## Vitis vinifera Usp domain-containing protein (VIT_03s0038g04750)

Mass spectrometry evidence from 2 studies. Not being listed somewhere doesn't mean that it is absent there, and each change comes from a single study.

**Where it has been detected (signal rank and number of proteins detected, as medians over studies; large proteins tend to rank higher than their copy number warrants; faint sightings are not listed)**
  leaf; rank 1400 of 2900 (1 study)
  leaf (Vitis vinifera with Grapevine red blotch virus); rank 1600 of 3000 (1 study)
  leaf petiole (Vitis vinifera with Grapevine red blotch virus); rank 2800 of 4000 (1 study)

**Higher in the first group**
  veraison vs pre-veraison — berry mesocarp of Niagara Rosada grapevine — 2.7× (n=3)
  post-veraison vs pre-veraison — berry mesocarp of Niagara Rosada grapevine — 5.7× (n=3)
  post-veraison vs veraison — berry mesocarp of Niagara Rosada grapevine — 2.1× (n=3)